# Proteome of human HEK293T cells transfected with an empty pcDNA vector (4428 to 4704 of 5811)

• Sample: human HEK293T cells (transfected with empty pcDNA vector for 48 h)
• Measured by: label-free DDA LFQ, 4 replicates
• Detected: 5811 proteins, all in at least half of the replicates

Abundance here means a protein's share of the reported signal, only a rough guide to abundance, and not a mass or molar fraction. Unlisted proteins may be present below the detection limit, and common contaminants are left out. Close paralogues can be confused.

| gene | name | amount (ppm) | found in |
| --- | --- | --- | --- |
| RAB29 | Ras-related protein Rab-7L1 | 9.3 | 4/4 |
| ARSA | Arylsulfatase A | 9.3 | 4/4 |
| MRPL52 | Large ribosomal subunit protein mL52 | 9.3 | 4/4 |
| HSD17B8 | (3R)-3-hydroxyacyl-CoA dehydrogenase | 9.3 | 4/4 |
| PGS1 | CDP-diacylglycerol--glycerol-3-phosphate 3-phosphatidyltransferase, mitochondrial | 9.3 | 4/4 |
| LDLR | Low-density lipoprotein receptor | 9.3 | 4/4 |
| EAF1 | ELL-associated factor 1 | 9.3 | 4/4 |
| SMIM20 | Small integral membrane protein 20 | 9.3 | 4/4 |
| LCMT1 | Leucine carboxyl methyltransferase 1 | 9.3 | 4/4 |
| CCNH | Cyclin-H | 9.3 | 4/4 |
| CDCA7L | Cell division cycle-associated 7-like protein | 9.3 | 4/4 |
| STARD3NL | STARD3 N-terminal-like protein | 9.3 | 4/4 |
| NCAPH2 | Condensin-2 complex subunit H2 | 9.2 | 4/4 |
| PTK2 | Focal adhesion kinase 1 | 9.2 | 4/4 |
| POGLUT2 | Protein O-glucosyltransferase 2 | 9.2 | 4/4 |
| ZCCHC7 | Zinc finger CCHC domain-containing protein 7 | 9.2 | 4/4 |
| DHX34 | Probable ATP-dependent RNA helicase DHX34 | 9.2 | 4/4 |
| AGRN | Agrin | 9.2 | 4/4 |
| BAG4 | BAG family molecular chaperone regulator 4 | 9.2 | 4/4 |
| CPNE8 | Copine-8 | 9.2 | 4/4 |
| RAB33B | Ras-related protein Rab-33B | 9.2 | 4/4 |
| CXXC1 | CXXC-type zinc finger protein 1 | 9.1 | 4/4 |
| PAK1 | Serine/threonine-protein kinase PAK 1 | 9.1 | 4/4 |
| C18orf21 | UPF0711 protein C18orf21 | 9.1 | 4/4 |
| ADO | 2-aminoethanethiol dioxygenase | 9.1 | 4/4 |
| HOXA5 | Homeobox protein Hox-A5 | 9.1 | 4/4 |
| AFG2B | ATPase family gene 2 protein homolog B | 9.1 | 4/4 |
| TMEM131 | Transmembrane protein 131 | 9.1 | 4/4 |
| TSEN15 | tRNA-splicing endonuclease subunit Sen15 | 9.1 | 4/4 |
| KIAA0319L | Dyslexia-associated protein KIAA0319-like protein | 9.1 | 4/4 |
| NLRX1 | NLR family member X1 | 9.1 | 4/4 |
| WDR73 | Integrator complex assembly factor WDR73 | 9 | 4/4 |
| PROCR | Endothelial protein C receptor | 9 | 4/4 |
| IFT74 | Intraflagellar transport protein 74 homolog | 9 | 4/4 |
| NOL12 | Nucleolar protein 12 | 9 | 4/4 |
| PISD | Phosphatidylserine decarboxylase proenzyme, mitochondrial | 9 | 4/4 |
| PBX1 | Pre-B-cell leukemia transcription factor 1 | 9 | 4/4 |
| PPP3R1 | Calcineurin subunit B type 1 | 9 | 4/4 |
| GOLPH3L | Golgi phosphoprotein 3-like | 9 | 4/4 |
| USP24 | Ubiquitin carboxyl-terminal hydrolase 24 | 9 | 4/4 |
| BCL7C | B-cell CLL/lymphoma 7 protein family member C | 9 | 4/4 |
| POLR3D | DNA-directed RNA polymerase III subunit RPC4 | 9 | 4/4 |
| RUSF1 | RUS family member 1 | 9 | 4/4 |
| DNTTIP1 | Deoxynucleotidyltransferase terminal-interacting protein 1 | 9 | 4/4 |
| TBC1D22B | TBC1 domain family member 22B | 9 | 3/4 |
| NUF2 | Kinetochore protein Nuf2 | 8.9 | 4/4 |
| ZNF706 | Zinc finger protein 706 | 8.9 | 4/4 |
| ARSB | Arylsulfatase B | 8.9 | 4/4 |
| OGA | Protein O-GlcNAcase | 8.9 | 4/4 |
| SUMO3 | Small ubiquitin-related modifier 3 | 8.9 | 4/4 |
| FBXO22 | F-box only protein 22 | 8.9 | 4/4 |
| SNAPIN | SNARE-associated protein Snapin | 8.9 | 4/4 |
| GALM | Galactose mutarotase | 8.9 | 4/4 |
| TTC27 | Tetratricopeptide repeat protein 27 | 8.9 | 4/4 |
| CENPH | Centromere protein H | 8.9 | 4/4 |
| DECR2 | Peroxisomal 2,4-dienoyl-CoA reductase [(3E)-enoyl-CoA-producing] | 8.9 | 4/4 |
| BUB1 | Mitotic checkpoint serine/threonine-protein kinase BUB1 | 8.8 | 4/4 |
| NXT1 | NTF2-related export protein 1 | 8.8 | 4/4 |
| NFKB1 | Nuclear factor NF-kappa-B p105 subunit | 8.8 | 4/4 |
| FAM177A1 | Protein FAM177A1 | 8.8 | 4/4 |
| SC5D | Lathosterol oxidase | 8.8 | 4/4 |
| STX10 | Syntaxin-10 | 8.8 | 4/4 |
| TPM1 | Tropomyosin alpha-1 chain | 8.8 | 4/4 |
| NES | Nestin | 8.8 | 4/4 |
| DVL2 | Segment polarity protein dishevelled homolog DVL-2 | 8.8 | 4/4 |
| KIAA1143 | Uncharacterized protein KIAA1143 | 8.8 | 4/4 |
| LPGAT1 | Acyl-CoA:lysophosphatidylglycerol acyltransferase 1 | 8.8 | 4/4 |
| ACTR5 | Actin-related protein 5 | 8.8 | 4/4 |
| UBP1 | Upstream-binding protein 1 | 8.8 | 4/4 |
| BET1 | BET1 homolog | 8.8 | 4/4 |
| LPCAT3 | Lysophospholipid acyltransferase 5 | 8.8 | 4/4 |
| GORASP1 | Golgi reassembly-stacking protein 1 | 8.8 | 4/4 |
| PHC3 | Polyhomeotic-like protein 3 | 8.7 | 4/4 |
| CCDC167 | Coiled-coil domain-containing protein 167 | 8.7 | 3/4 |
| PRNP | Major prion protein | 8.7 | 4/4 |
| GPALPP1 | GPALPP motifs-containing protein 1 | 8.7 | 4/4 |
| CIR1 | Corepressor interacting with RBPJ 1 | 8.7 | 4/4 |
| D2HGDH | D-2-hydroxyglutarate dehydrogenase, mitochondrial | 8.7 | 4/4 |
| ARHGEF1 | Rho guanine nucleotide exchange factor 1 | 8.7 | 4/4 |
| RBIS | Ribosomal biogenesis factor | 8.7 | 4/4 |
| ARLN | Sarcoplasmic/endoplasmic reticulum calcium ATPase regulator ARLN | 8.7 | 4/4 |
| PKN1 | Serine/threonine-protein kinase N1 | 8.7 | 4/4 |
| POLB | DNA polymerase beta | 8.6 | 4/4 |
| SMAP2 | Stromal membrane-associated protein 2 | 8.6 | 4/4 |
| TAF6L | TAF6-like RNA polymerase II p300/CBP-associated factor-associated factor 65 kDa subunit 6L | 8.6 | 4/4 |
| WIPF2 | WAS/WASL-interacting protein family member 2 | 8.6 | 4/4 |
| EYA3 | Protein phosphatase EYA3 | 8.6 | 4/4 |
| ECT2 | Protein ECT2 | 8.6 | 4/4 |
| PFDN6 | Prefoldin subunit 6 | 8.6 | 4/4 |
| UBTD2/UBTD1 | Ubiquitin domain-containing protein 2 | 8.6 | 4/4 |
| TSSC4 | U5 small nuclear ribonucleoprotein TSSC4 | 8.6 | 4/4 |
| RMI2 | RecQ-mediated genome instability protein 2 | 8.6 | 4/4 |
| POP7 | Ribonuclease P protein subunit p20 | 8.6 | 4/4 |
| TTC13 | Tetratricopeptide repeat protein 13 | 8.6 | 4/4 |
| TMEM126B | Complex I assembly factor TMEM126B, mitochondrial | 8.6 | 4/4 |
| STK38 | Serine/threonine-protein kinase 38 | 8.6 | 4/4 |
| PTPN2 | Tyrosine-protein phosphatase non-receptor type 2 | 8.5 | 4/4 |
| MELK | Maternal embryonic leucine zipper kinase | 8.5 | 4/4 |
| RAB3A | Ras-related protein Rab-3A | 8.5 | 4/4 |
| NCOA6 | Nuclear receptor coactivator 6 | 8.5 | 4/4 |
| BAD | Bcl2-associated agonist of cell death | 8.5 | 4/4 |
| PARVB | Beta-parvin | 8.5 | 4/4 |
| SLC35F2 | Solute carrier family 35 member F2 | 8.5 | 4/4 |
| ALG9 | Alpha-1,2-mannosyltransferase ALG9 | 8.5 | 4/4 |
| LAGE3 | EKC/KEOPS complex subunit LAGE3 | 8.5 | 4/4 |
| MCUR1 | Mitochondrial calcium uniporter regulator 1 | 8.5 | 4/4 |
| RFLNB | Refilin-B | 8.5 | 4/4 |
| ELAVL2/ELAVL4 | ELAV-like protein 2 | 8.5 | 4/4 |
| L3MBTL2 | Lethal(3)malignant brain tumor-like protein 2 | 8.5 | 4/4 |
| MTARC2 | Mitochondrial amidoxime reducing component 2 | 8.4 | 4/4 |
| AKAP13 | A-kinase anchor protein 13 | 8.4 | 4/4 |
| STX2 | Syntaxin-2 | 8.4 | 4/4 |
| BCL2L12 | Bcl-2-like protein 12 | 8.4 | 4/4 |
| SHPRH | E3 ubiquitin-protein ligase SHPRH | 8.4 | 4/4 |
| YIPF4 | Protein YIPF4 | 8.4 | 4/4 |
| UBE2H | Ubiquitin-conjugating enzyme E2 H | 8.4 | 4/4 |
| PSME4 | Proteasome activator complex subunit 4 | 8.4 | 4/4 |
| MAP2K6 | Dual specificity mitogen-activated protein kinase kinase 6 | 8.4 | 4/4 |
| GPC1 | Glypican-1 | 8.4 | 4/4 |
| GGPS1 | Geranylgeranyl pyrophosphate synthase | 8.4 | 4/4 |
| NT5C3B | 7-methylguanosine phosphate-specific 5'-nucleotidase | 8.4 | 4/4 |
| GNE | Bifunctional UDP-N-acetylglucosamine 2-epimerase/N-acetylmannosamine kinase | 8.3 | 4/4 |
| RNF7 | RING-box protein 2 | 8.3 | 4/4 |
| HSPA12A | Heat shock 70 kDa protein 12A | 8.3 | 4/4 |
| AKAP9 | A-kinase anchor protein 9 | 8.3 | 4/4 |
| MED18 | Mediator of RNA polymerase II transcription subunit 18 | 8.3 | 4/4 |
| ATG7 | Ubiquitin-like modifier-activating enzyme ATG7 | 8.3 | 4/4 |
| PPM1B | Protein phosphatase 1B | 8.3 | 4/4 |
| COG5 | Conserved oligomeric Golgi complex subunit 5 | 8.3 | 4/4 |
| MTG2 | Mitochondrial ribosome-associated GTPase 2 | 8.3 | 4/4 |
| CHPT1 | Cholinephosphotransferase 1 | 8.3 | 4/4 |
| CCDC97 | Coiled-coil domain-containing protein 97 | 8.3 | 4/4 |
| KLC4 | Kinesin light chain 4 | 8.3 | 4/4 |
| GGT7 | Glutathione hydrolase 7 | 8.2 | 4/4 |
| EEPD1 | Endonuclease/exonuclease/phosphatase family domain-containing protein 1 | 8.2 | 4/4 |
| TUBA4A | Tubulin alpha-4A chain | 8.2 | 4/4 |
| ARHGEF12 | Rho guanine nucleotide exchange factor 12 | 8.2 | 4/4 |
| TUBB1 | Tubulin beta-1 chain | 8.2 | 4/4 |
| METTL17 | Ribosome assembly protein METTL17, mitochondrial | 8.2 | 4/4 |
| GGA2 | ADP-ribosylation factor-binding protein GGA2 | 8.2 | 4/4 |
| SNX17 | Sorting nexin-17 | 8.2 | 4/4 |
| MORC3 | MORC family CW-type zinc finger protein 3 | 8.2 | 4/4 |
| CECR2 | Chromatin remodeling regulator CECR2 | 8.2 | 4/4 |
| CHMP3 | Charged multivesicular body protein 3 | 8.2 | 4/4 |
| RABEPK | Rab9 effector protein with kelch motifs | 8.2 | 4/4 |
| BANP | Protein BANP | 8.2 | 4/4 |
| UBE3A | Ubiquitin-protein ligase E3A | 8.1 | 4/4 |
| CAMK1 | Calcium/calmodulin-dependent protein kinase type 1 | 8.1 | 4/4 |
| PTPRA | Receptor-type tyrosine-protein phosphatase alpha | 8.1 | 4/4 |
| MIOS | GATOR2 complex protein MIOS | 8.1 | 4/4 |
| KCTD15 | BTB/POZ domain-containing protein KCTD15 | 8.1 | 4/4 |
| NGLY1 | Peptide-N(4)-(N-acetyl-beta-glucosaminyl)asparagine amidase | 8.1 | 4/4 |
| RPUSD2 | Pseudouridylate synthase RPUSD2 | 8.1 | 4/4 |
| MYADM | Myeloid-associated differentiation marker | 8.1 | 4/4 |
| GET1 | Guided entry of tail-anchored proteins factor 1 | 8.1 | 4/4 |
| CARMIL2 | Capping protein, Arp2/3 and myosin-I linker protein 2 | 8.1 | 4/4 |
| TMEM259 | Membralin | 8.1 | 4/4 |
| DAGLB | Diacylglycerol lipase-beta | 8.1 | 4/4 |
| R3HDM1 | R3H domain-containing protein 1 | 8.1 | 4/4 |
| TELO2 | Telomere length regulation protein TEL2 homolog | 8.1 | 4/4 |
| FLYWCH1 | FLYWCH-type zinc finger-containing protein 1 | 8.1 | 4/4 |
| POMT1 | Protein O-mannosyl-transferase 1 | 8 | 4/4 |
| FBXO7 | F-box only protein 7 | 8 | 4/4 |
| TMED8 | Protein TMED8 | 8 | 4/4 |
| VANGL1 | Vang-like protein 1 | 8 | 4/4 |
| ZHX2 | Zinc fingers and homeoboxes protein 2 | 8 | 4/4 |
| VAMP4 | Vesicle-associated membrane protein 4 | 8 | 4/4 |
| NDUFAF5 | Arginine-hydroxylase NDUFAF5, mitochondrial | 8 | 4/4 |
| TFCP2 | Alpha-globin transcription factor CP2 | 8 | 4/4 |
| ORC1 | Origin recognition complex subunit 1 | 8 | 4/4 |
| STK10 | Serine/threonine-protein kinase 10 | 8 | 4/4 |
| ELP3 | Elongator complex protein 3 | 7.9 | 4/4 |
| KAT8 | Histone acetyltransferase KAT8 | 7.9 | 4/4 |
| RNF5 | E3 ubiquitin-protein ligase RNF5 | 7.9 | 4/4 |
| USF2 | Upstream stimulatory factor 2 | 7.9 | 4/4 |
| THEM4 | Acyl-coenzyme A thioesterase THEM4 | 7.9 | 4/4 |
| GOLM2 | Protein GOLM2 | 7.9 | 4/4 |
| EPN2 | Epsin-2 | 7.9 | 4/4 |
| FAM3A | Protein FAM3A | 7.9 | 4/4 |
| NSMCE1 | Non-structural maintenance of chromosomes element 1 homolog | 7.9 | 4/4 |
| PAXX | Protein PAXX | 7.9 | 4/4 |
| ELF2 | ETS-related transcription factor Elf-2 | 7.9 | 4/4 |
| ABCC5 | ATP-binding cassette sub-family C member 5 | 7.9 | 4/4 |
| RB1 | Retinoblastoma-associated protein | 7.9 | 4/4 |
| ZFHX4 | Zinc finger homeobox protein 4 | 7.9 | 4/4 |
| KDM2B | Lysine-specific demethylase 2B | 7.8 | 4/4 |
| VCAN | Versican core protein | 7.8 | 4/4 |
| HRAS | GTPase HRas | 7.8 | 4/4 |
| USF1 | Upstream stimulatory factor 1 | 7.8 | 4/4 |
| VPS35L | VPS35 endosomal protein-sorting factor-like | 7.8 | 4/4 |
| FMNL2/FMNL3 | Formin-like protein 2 | 7.8 | 4/4 |
| TTC7B | Tetratricopeptide repeat protein 7B | 7.8 | 4/4 |
| C1GALT1 | Glycoprotein-N-acetylgalactosamine 3-beta-galactosyltransferase 1 | 7.8 | 4/4 |
| TARBP1 | tRNA (guanosine(18)-2'-O)-methyltransferase TARBP1 | 7.8 | 4/4 |
| UHRF2 | E3 ubiquitin-protein ligase UHRF2 | 7.8 | 4/4 |
| OSTM1 | Osteopetrosis-associated transmembrane protein 1 | 7.8 | 4/4 |
| RAC3 | Ras-related C3 botulinum toxin substrate 3 | 7.8 | 4/4 |
| RABAC1 | Prenylated Rab acceptor protein 1 | 7.7 | 4/4 |
| DGAT1 | Diacylglycerol O-acyltransferase 1 | 7.7 | 4/4 |
| TRIM32 | E3 ubiquitin-protein ligase TRIM32 | 7.7 | 4/4 |
| NAGK | N-acetyl-D-glucosamine kinase | 7.7 | 4/4 |
| OGFOD3 | 2-oxoglutarate and iron-dependent oxygenase domain-containing protein 3 | 7.7 | 4/4 |
| LAMTOR4 | Ragulator complex protein LAMTOR4 | 7.7 | 3/4 |
| FBXL19 | F-box/LRR-repeat protein 19 | 7.7 | 4/4 |
| NFYB | Nuclear transcription factor Y subunit beta | 7.7 | 4/4 |
| FLYWCH2 | FLYWCH family member 2 | 7.7 | 4/4 |
| GPN3 | GPN-loop GTPase 3 | 7.6 | 4/4 |
| TMEM177 | Transmembrane protein 177 | 7.6 | 4/4 |
| GTF2E2 | Transcription initiation factor IIE subunit beta | 7.6 | 4/4 |
| RABGAP1 | Rab GTPase-activating protein 1 | 7.6 | 4/4 |
| SURF1 | Surfeit locus protein 1 | 7.6 | 4/4 |
| DMAC2L | ATP synthase subunit s, mitochondrial | 7.6 | 4/4 |
| MAP2K3 | Dual specificity mitogen-activated protein kinase kinase 3 | 7.6 | 4/4 |
| BRCA1 | Breast cancer type 1 susceptibility protein | 7.6 | 4/4 |
| RIOK2 | Serine/threonine-protein kinase RIO2 | 7.6 | 4/4 |
| ANXA4 | Annexin A4 | 7.6 | 4/4 |
| RPL37 | Large ribosomal subunit protein eL37 | 7.6 | 4/4 |
| SYVN1 | E3 ubiquitin-protein ligase synoviolin | 7.6 | 4/4 |
| ABI2 | Abl interactor 2 | 7.6 | 4/4 |
| CTTNBP2NL | CTTNBP2 N-terminal-like protein | 7.6 | 4/4 |
| PXMP2 | Peroxisomal membrane protein 2 | 7.6 | 4/4 |
| CUTC | Copper homeostasis protein cutC homolog | 7.6 | 4/4 |
| RNF181 | E3 ubiquitin-protein ligase RNF181 | 7.6 | 4/4 |
| MKLN1 | Muskelin | 7.5 | 4/4 |
| NR2C2 | Nuclear receptor subfamily 2 group C member 2 | 7.5 | 4/4 |
| YIPF6 | Protein YIPF6 | 7.5 | 4/4 |
| ATF1 | Cyclic AMP-dependent transcription factor ATF-1 | 7.5 | 4/4 |
| YBEY | Endoribonuclease YbeY | 7.5 | 4/4 |
| RDH10 | Retinol dehydrogenase 10 | 7.5 | 4/4 |
| NT5C | 5'(3')-deoxyribonucleotidase, cytosolic type | 7.5 | 4/4 |
| RAB2B | Ras-related protein Rab-2B | 7.5 | 4/4 |
| FOCAD | Focadhesin | 7.5 | 4/4 |
| NUDT8 | Mitochondrial coenzyme A diphosphatase NUDT8 | 7.5 | 4/4 |
| PKMYT1 | Membrane-associated tyrosine- and threonine-specific cdc2-inhibitory kinase | 7.5 | 4/4 |
| CREG1 | Protein CREG1 | 7.4 | 4/4 |
| TYW1/TYW1B | S-adenosyl-L-methionine-dependent tRNA 4-demethylwyosine synthase TYW1 | 7.4 | 4/4 |
| WASF1 | Actin-binding protein WASF1 | 7.4 | 4/4 |
| PRKAA2 | 5'-AMP-activated protein kinase catalytic subunit alpha-2 | 7.4 | 4/4 |
| RETREG2 | Reticulophagy regulator 2 | 7.4 | 4/4 |
| SIRT3 | NAD-dependent protein deacetylase sirtuin-3, mitochondrial | 7.4 | 4/4 |
| UQCC3 | Ubiquinol-cytochrome-c reductase complex assembly factor 3 | 7.4 | 2/4 |
| SPATS2 | Spermatogenesis-associated serine-rich protein 2 | 7.4 | 4/4 |
| FAM133B/FAM133A | Protein FAM133B | 7.4 | 4/4 |
| USE1 | Vesicle transport protein USE1 | 7.4 | 4/4 |
| AP1S1 | AP-1 complex subunit sigma-1A | 7.4 | 4/4 |
| RSPRY1 | RING finger and SPRY domain-containing protein 1 | 7.4 | 4/4 |
| CLYBL | Citramalyl-CoA lyase, mitochondrial | 7.4 | 4/4 |
| ASMTL | Probable bifunctional dTTP/UTP pyrophosphatase/methyltransferase protein | 7.4 | 4/4 |
| IAH1 | Isoamyl acetate-hydrolyzing esterase 1 homolog | 7.3 | 4/4 |
| BSDC1 | BSD domain-containing protein 1 | 7.3 | 4/4 |
| NABP2 | SOSS complex subunit B1 | 7.3 | 4/4 |
| STBD1 | Starch-binding domain-containing protein 1 | 7.3 | 4/4 |
| SLC25A14 | Brain mitochondrial carrier protein 1 | 7.3 | 4/4 |
| NME7 | Nucleoside diphosphate kinase homolog 7 | 7.3 | 4/4 |
| PHF23 | PHD finger protein 23 | 7.3 | 4/4 |
| RBP1 | Retinol-binding protein 1 | 7.3 | 4/4 |
| BLOC1S2 | Biogenesis of lysosome-related organelles complex 1 subunit 2 | 7.3 | 4/4 |
| EMB | Embigin | 7.3 | 4/4 |
| BEND3 | BEN domain-containing protein 3 | 7.3 | 4/4 |
| CCDC117 | Coiled-coil domain-containing protein 117 | 7.3 | 4/4 |
| CLCN3 | H(+)/Cl(-) exchange transporter 3 | 7.3 | 3/4 |
| MOXD1 | DBH-like monooxygenase protein 1 | 7.3 | 4/4 |
| LETMD1 | LETM1 domain-containing protein 1 | 7.3 | 4/4 |
| SDHAF4 | Succinate dehydrogenase assembly factor 4, mitochondrial | 7.3 | 4/4 |
| RPP14 | Ribonuclease P protein subunit p14 | 7.3 | 4/4 |
| SIL1 | Nucleotide exchange factor SIL1 | 7.2 | 4/4 |
| FGFR1OP2 | FGFR1 oncogene partner 2 | 7.2 | 4/4 |
| GMEB1 | Glucocorticoid modulatory element-binding protein 1 | 7.2 | 4/4 |
| VPS53 | Vacuolar protein sorting-associated protein 53 homolog | 7.2 | 4/4 |
| RBM38/RBM24 | RNA-binding protein 38 | 7.2 | 4/4 |
| BDH2 | Dehydrogenase/reductase SDR family member 6 | 7.2 | 4/4 |
| TAF5 | Transcription initiation factor TFIID subunit 5 | 7.2 | 4/4 |
| CASP2 | Caspase-2 | 7.2 | 4/4 |
| RNF185 | E3 ubiquitin-protein ligase RNF185 | 7.2 | 4/4 |
| SAMD4B | Protein Smaug homolog 2 | 7.1 | 4/4 |
| MTRES1 | Mitochondrial transcription rescue factor 1 | 7.1 | 4/4 |
| CST3 | Cystatin-C | 7.1 | 4/4 |